**TMX3 (Protein disulfide-isomerase TMX3) in Homo sapiens (entries 1 to 228 of 912)**

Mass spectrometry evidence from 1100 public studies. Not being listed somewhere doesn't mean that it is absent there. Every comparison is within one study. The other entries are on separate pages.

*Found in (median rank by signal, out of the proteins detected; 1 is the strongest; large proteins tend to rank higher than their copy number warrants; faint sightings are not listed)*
- JJN-3 cells; rank 330 of 8400 (1 study)
- fibroblasts (Homo sapiens with Human betaherpesvirus 5); rank 320 of 6900 (1 study)
- NCI-H929 cells; rank 390 of 8500 (1 study)
- giant cell tumor of bone cells; rank 410 of 7000 (1 study)
- N/TERT-1 keratinocytes; rank 430 of 6900 (1 study)
- iPSC-derived endothelial cells; rank 480 of 6700 (1 study)
- HFFF-TERT fibroblasts (Homo sapiens with human cytomegalovirus); rank 450 of 5800 (1 study)
- HFFF-TERT fibroblasts (Homo sapiens with Vaccinia virus); rank 490 of 6900 (2 studies, 320 to 660)
- Hs 578T cells; rank 450 of 5800 (1 study)
- HFFF-TERT fibroblasts; rank 510 of 6900 (2 studies, 320 to 700)
- osteosarcoma cells; rank 520 of 7100 (1 study)
- HFF-1 cells (Homo sapiens with Human betaherpesvirus 5); rank 440 of 5100 (1 study)
- astrocytes (Homo sapiens with Human immunodeficiency virus 1 with Severe acute respiratory syndrome coronavirus 2); rank 470 of 5600 (1 study)
- astrocytes (Homo sapiens with Severe acute respiratory syndrome coronavirus 2); rank 490 of 5600 (1 study)
- BLM cells; rank 600 of 7700 (1 study)
- osteoblasts; rank 580 of 7100 (1 study)
- PEO1 cells; rank 550 of 6300 (1 study)
- bladder cancer cell lines; rank 510 of 4900 (1 study)
- THP-1 macrophages (Homo sapiens with Vaccinia virus); rank 630 of 7200 (1 study)
- hepatic stellate cells; rank 600 of 6400 (1 study)
- placenta barrier model; rank 630 of 7000 (1 study)
- RH36 cells; rank 500 of 4300 (1 study)
- fibroblasts (Homo sapiens with Murine respirovirus); rank 660 of 7300 (1 study)
- fibroblasts; rank 590 of 5700 (6 studies, 450 to 1000)
- HT-1080 cells; rank 600 of 5000 (5 studies, 510 to 1600)
- hTERT-BJ-5ta fibroblasts; rank 410 of 2300 (1 study)
- cancer-associated fibroblasts; rank 700 of 6700 (2 studies, 470 to 930)
- pericytes; rank 690 of 6500 (1 study)
- HFFF2 cells; rank 710 of 6700 (1 study)
- cultured breast cell line; rank 730 of 6900 (1 study)
- EBC-1 cells; rank 620 of 5000 (2 studies, 480 to 760)
- SEM cells; rank 790 of 8100 (1 study)
- HSMM-C3 cells; rank 560 of 4100 (1 study)
- HFFF-TERT fibroblasts (Homo sapiens with Human betaherpesvirus 5); rank 740 of 7000 (2 studies, 500 to 980)
- iPSC-derived astrocytes; rank 740 of 6800 (4 studies, 450 to 1400)
- cultured adipocytes; rank 700 of 6000 (1 study)
- BT-549 cells; rank 770 of 7000 (3 studies, 510 to 1100)
- HFE145 cells; rank 460 of 2400 (1 study)
- SK-MEL-147 cells; rank 830 of 8000 (1 study)
- bone marrow mesenchymal stem cells; rank 600 of 4000 (3 studies, 450 to 770)
- skin fibroblasts; rank 610 of 4100 (9 studies, middle half 530 to 1100)
- dermal fibroblasts; rank 720 of 5300 (10 studies, middle half 600 to 770)
- HPNE cells; rank 700 of 4900 (1 study)
- RD cells; rank 880 of 7700 (2 studies, 770 to 1000)
- 3D bone model; rank 580 of 3300 (1 study)
- HUVEC; rank 780 of 6000 (7 studies, 520 to 1400)
- pericytes (Homo sapiens with Human immunodeficiency virus 1 with Severe acute respiratory syndrome coronavirus 2); rank 820 of 6500 (1 study)
- valve interstitial cells; rank 880 of 7600 (1 study)
- SaOS-2 cells; rank 750 of 5400 (2 studies, 670 to 830)
- pericytes (Homo sapiens with Severe acute respiratory syndrome coronavirus 2); rank 830 of 6500 (1 study)
- proximal tubular epithelial cells; rank 840 of 6400 (1 study)
- iPSC-derived astrocytes (Homo sapiens with JC polyomavirus); rank 920 of 7600 (1 study)
- 1BR3-hTERT cells; rank 910 of 7400 (1 study)
- liver sinusoidal endothelial cells; rank 890 of 6800 (1 study)
- MEG-01 cells; rank 930 of 7300 (2 studies, 760 to 1100)
- MEL202 R625G-DEG cells; rank 970 of 7900 (1 study)
- Tig120 fibroblasts; rank 640 of 3500 (1 study)
- HFFF2 cells (Homo sapiens with Human betaherpesvirus 5); rank 900 of 6800 (1 study)
- EA.hy926 cells; rank 980 of 7900 (2 studies, 560 to 1400)
- dermal microvascular endothelial cells; rank 910 of 6700 (2 studies, 890 to 920)
- urothelial tumor cells; rank 690 of 3700 (1 study)
- LPS141 cells; rank 940 of 6600 (1 study)
- SNU-C5 cells (Homo sapiens with Escherichia coli); rank 1100 of 9100 (1 study)
- AML cells; rank 890 of 5800 (4 studies, 750 to 1500)
- bone marrow mesenchymal stromal cells; rank 820 of 4800 (2 studies, 620 to 1000)
- CD4+ CAR-T cells; rank 840 of 5100 (1 study)
- ME-1 cells; rank 900 of 5800 (1 study)
- NCI-H23 cells; rank 880 of 5400 (2 studies, 470 to 1300)
- MRC-5 cells (Homo sapiens with Simian adenovirus Y25 with Severe acute respiratory syndrome coronavirus 2); rank 930 of 5900 (1 study)
- HFF-1 cells (Homo sapiens with Monkeypox virus); rank 670 of 3000 (1 study)
- cultured cancer cells; rank 1100 of 8300 (1 study)
- SNU-C5 cells; rank 1100 of 8000 (1 study)
- LM2 cells; rank 1100 of 7400 (1 study)
- SF188 cells; rank 650 of 2800 (1 study)
- pancreatic cancer cells; rank 980 of 6300 (3 studies, 930 to 2500)
- esophagus; rank 950 of 5800 (3 studies, 800 to 2700)
- glioma stem cells; rank 1100 of 7000 (3 studies, 950 to 1100)
- HFF-1 cells; rank 880 of 4700 (4 studies, 640 to 1300)
- tumor pericytes; rank 960 of 5600 (1 study)
- kidney tubular epithelial cells; rank 1200 of 9200 (1 study)
- adipocytes; rank 800 of 3700 (2 studies, 700 to 890)
- temporal artery; rank 850 of 4200 (1 study)
- endometrial stromal cells; rank 470 of 1300 (1 study)
- dermal lymphatic endothelial cells; rank 900 of 4600 (1 study)
- limbal epithelial stem cells; rank 850 of 4100 (1 study)
- WM239A cells; rank 1100 of 7200 (1 study)
- RCC4 cells; rank 1100 of 6300 (1 study)
- HPAC cells; rank 1100 of 6100 (1 study)
- fibroblasts (Homo sapiens with human cytomegalovirus); rank 1100 of 6600 (1 study)
- pancreatic stellate cells; rank 880 of 4200 (1 study)
- coronary artery smooth muscle cells; rank 820 of 3600 (2 studies, 720 to 920)
- cardiac endothelial cells; rank 1300 of 8400 (1 study)
- patient-derived glioblastoma cells; rank 880 of 4100 (1 study)
- hCMEC/D3 cells; rank 1000 of 5500 (2 studies, 870 to 1200)
- liver endothelial cells; rank 1300 of 8400 (1 study)
- A673 cells; rank 1100 of 5900 (2 studies, 1000 to 1100)
- SK-MEL-2 cells; rank 1100 of 6600 (1 study)
- MCF10A cells; rank 1000 of 5600 (9 studies, middle half 910 to 1600)
- glioblastoma cells; rank 1100 of 6800 (4 studies, 640 to 2200)
- blood outgrowth endothelial cells; rank 1300 of 8300 (1 study)
- neuroepithelial stem cells; rank 790 of 3200 (1 study)
- IMR-90 cells; rank 1200 of 7500 (1 study)
- thoracic aorta; rank 1200 of 6800 (1 study)
- urothelial cells (Homo sapiens with BK polyomavirus); rank 1200 of 7500 (1 study)
- umbilical vein endothelial cells; rank 1100 of 5900 (3 studies, 930 to 1300)
- urothelial cells; rank 1200 of 7500 (1 study)
- internal thoracic artery endothelial cells; rank 780 of 3000 (1 study)
- MKL-1 cells (Homo sapiens with Merkel cell polyomavirus); rank 890 of 3900 (1 study)
- aortic endothelial cells; rank 1100 of 6100 (2 studies, 820 to 1400)
- iPSC-derived microglia; rank 1200 of 6500 (3 studies, 820 to 1300)
- astrocytes; rank 910 of 4000 (3 studies, 420 to 1100)
- coronary artery endothelial cells; rank 910 of 3900 (4 studies, 570 to 2400)
- JHOC-5 cells; rank 1200 of 6900 (2 studies, 1100 to 1300)
- patient-derived tumoroids; rank 1200 of 6600 (1 study)
- AC16 cells; rank 1200 of 6500 (2 studies, 860 to 1500)
- Ewing sarcoma cells; rank 1300 of 7300 (1 study)
- lung endothelial cells; rank 1400 of 8500 (1 study)
- K029A cells; rank 1200 of 6600 (1 study)
- Flp-In T-REx 293 cells; rank 1400 of 8300 (1 study)
- RD cells (Homo sapiens with Enterovirus A71); rank 770 of 2600 (1 study)
- pelvis; rank 1100 of 5400 (1 study)
- MRC-5 cells; rank 900 of 3500 (3 studies, 870 to 1700)
- U-87 MG cells; rank 1300 of 7400 (3 studies, 1200 to 1300)
- NCH82 cells; rank 780 of 2600 (1 study)
- TIG-3 cells; rank 1300 of 6700 (1 study)
- brain endothelial cells; rank 1400 of 8500 (1 study)
- HaCaT cells; rank 1300 of 7100 (4 studies, 1200 to 1800)
- endothelial cells; rank 800 of 2700 (2 studies, 530 to 1100)
- kidney endothelial cells; rank 1400 of 8500 (1 study)
- PC-3 cells; rank 1200 of 5800 (10 studies, middle half 1000 to 1300)
- Calu-3 cells; rank 1300 of 7400 (2 studies, 1000 to 1700)
- differentiated neurons; rank 880 of 3200 (1 study)
- EGI-1 cells; rank 1200 of 5800 (1 study)
- trophectoderm stem cells; rank 860 of 3000 (1 study)
- DKFZ-BT66 cells; rank 1200 of 5700 (1 study)
- hTERT RPE-1 cells; rank 1300 of 7100 (3 studies, 1300 to 1800)
- cardiac fibroblasts; rank 900 of 3200 (2 studies, 860 to 950)
- glioblastoma stem cells; rank 870 of 2900 (2 studies, 440 to 1300)
- ERα-CALUX cells; rank 1100 of 4700 (1 study)
- keratinocytes; rank 1000 of 4100 (6 studies, 660 to 2100)
- CD8+ T cell clones; rank 860 of 2800 (1 study)
- synovial fibroblasts; rank 1200 of 6000 (1 study)
- differentiated neural progenitor cells; rank 1200 of 5900 (1 study)
- KGN cells; rank 1000 of 4100 (3 studies, 680 to 1300)
- CD4+ T cells; rank 1400 of 7700 (3 studies, 1000 to 1900)
- bone marrow stromal cells; rank 860 of 2800 (2 studies, 670 to 1100)
- Merkel cell carcinoma xenograft tumor (Homo sapiens with Mus musculus); rank 1700 of 11000 (1 study)
- bile duct; rank 1100 of 4600 (1 study)
- GAMG cells; rank 1400 of 7000 (2 studies)
- OMM2.3 cells; rank 950 of 3300 (1 study)
- amniotic fluid cells; rank 860 of 2700 (1 study)
- temporal cortex; rank 1100 of 4800 (2 studies, 940 to 1400)
- pleura; rank 1200 of 5500 (1 study)
- bone marrow stromal stem cells; rank 1000 of 3700 (1 study)
- induced hepatocytes; rank 1300 of 5900 (1 study)
- THP-1 cells; rank 1200 of 5000 (16 studies, middle half 1000 to 1500)
- cholangiocytes; rank 1400 of 7500 (1 study)
- blood; rank 980 of 3400 (1 study)
- myotubes; rank 840 of 2500 (3 studies, 730 to 1000)
- adrenal gland; rank 1300 of 6300 (3 studies, 1100 to 1900)
- leukemic stem/progenitor cells; rank 1500 of 7800 (1 study)
- HMy2.C1R cells; rank 1500 of 7700 (1 study)
- BJ fibroblasts; rank 840 of 2500 (1 study)
- nasal mucosa; rank 1100 of 4000 (1 study)
- myospheres; rank 850 of 2500 (1 study)
- Calu-3 cells (Homo sapiens with Severe acute respiratory syndrome coronavirus 2); rank 1500 of 7400 (4 studies, 720 to 1700)
- lymphoma cell lines; rank 1600 of 9100 (1 study)
- OVCAR-3 cells; rank 1600 of 8700 (2 studies, 1400 to 1800)
- Purkinje cells; rank 1000 of 3400 (1 study)
- T24 cells; rank 1300 of 5700 (3 studies, 1000 to 1400)
- exocrine pancreas; rank 1400 of 6700 (1 study)
- vertebra; rank 1300 of 5700 (1 study)
- Mast97 cells; rank 1600 of 8700 (1 study)
- cytotrophoblast progenitor cells; rank 950 of 2900 (1 study)
- KCNR cells; rank 1600 of 8700 (1 study)
- CD8+ CAR-T cells; rank 1400 of 6400 (1 study)
- OCI-AML2 cells; rank 1300 of 5200 (2 studies, 930 to 1600)
- gingival fibroblasts (Homo sapiens with Human alphaherpesvirus 1); rank 1300 of 5200 (1 study)
- Kasumi-1 cells; rank 1300 of 5200 (2 studies, 950 to 1600)
- MV4-11 cells; rank 1400 of 6300 (6 studies, 690 to 2100)
- BT40 cells; rank 1200 of 4600 (1 study)
- brain microvascular endothelial cells; rank 1200 of 4900 (5 studies, 960 to 1400)
- pelvis bone marrow; rank 1300 of 5500 (1 study)
- iPSC-derived neural cells; rank 1600 of 8300 (1 study)
- DU145 cells; rank 1400 of 6200 (2 studies, 1300 to 1500)
- subcutaneous adipose tissue; rank 1200 of 4800 (2 studies, 830 to 1700)
- A549 cells (Homo sapiens with Simian adenovirus Y25 with Severe acute respiratory syndrome coronavirus 2); rank 1400 of 6400 (1 study)
- urothelial tumoroids; rank 1100 of 3800 (1 study)
- vertebra bone marrow; rank 1300 of 5400 (1 study)
- triple-negative breast cancer cells; rank 870 of 2300 (1 study)
- UM-UC-3 cells; rank 1300 of 5200 (1 study)
- synovial membrane; rank 1500 of 7000 (1 study)
- cerebral cortex; rank 1400 of 5500 (5 studies, 1200 to 1600)
- BEAS-2B cells; rank 1300 of 5100 (2 studies, 1200 to 1400)
- iPSC-derived neuronal cells; rank 1600 of 7600 (1 study)
- mesangial cells; rank 1500 of 6800 (1 study)
- acute myeloid leukemia cells; rank 1200 of 4300 (1 study)
- LGG275 astrocytoma cells; rank 1300 of 5300 (1 study)
- HMC3 cells; rank 1700 of 8100 (2 studies, 1000 to 2300)
- T cells; rank 1200 of 4200 (6 studies, 880 to 2300)
- monocyte-derived macrophages; rank 1200 of 3900 (10 studies, middle half 740 to 1600)
- organotypic epidermis; rank 1500 of 6700 (1 study)
- aortic smooth muscle cells; rank 1400 of 5300 (1 study)
- occipital artery; rank 1200 of 4200 (1 study)
- HFF cells infected with parasites (Toxoplasma gondii with Homo sapiens); rank 1200 of 4000 (1 study)
- brown adipocytes; rank 1000 of 3100 (1 study)
- dentate gyrus; rank 1300 of 4900 (1 study)
- iPSC-derived cardiomyocytes; rank 1500 of 6000 (7 studies, 1000 to 4000)
- neural stem cells; rank 1700 of 8400 (2 studies, 1200 to 2200)
- cervical squamous cell carcinoma cells; rank 1500 of 6300 (1 study)
- prostate tumor orthograft (Homo sapiens with Mus musculus); rank 1000 of 3000 (1 study)
- AML blasts; rank 1400 of 5800 (2 studies, 960 to 1900)
- NUGC-4 cells; rank 910 of 2300 (1 study)
- podocytes; rank 980 of 2700 (2 studies, 760 to 1200)
- pluripotent stem cells; rank 1400 of 5600 (1 study)
- HL-60 cells; rank 1400 of 5400 (5 studies, 580 to 2000)
- MDA-MB-231-LM2 cells; rank 1400 of 5600 (1 study)
- frontal cortex; rank 1200 of 3900 (2 studies, 840 to 1500)
- PLB-985 cells; rank 1500 of 5900 (1 study)
- WI-38 cells; rank 960 of 2500 (1 study)
- ReN-derived astrocytes; rank 920 of 2300 (1 study)
- mammary xenograft tumor (Homo sapiens with Mus musculus); rank 1700 of 8100 (1 study)
- prostate cancer cells; rank 1800 of 8400 (2 studies, 1500 to 2000)
- heart left ventricle; rank 1600 of 6800 (2 studies, 1500 to 1700)
- SUM159PT cells; rank 1400 of 5600 (6 studies, 530 to 4300)
- iPSC-derived cardiac cells; rank 1600 of 6800 (1 study)
- BPH1 cells; rank 770 of 1600 (1 study)
- bone marrow plasma cells; rank 1400 of 4900 (2 studies, 1100 to 1600)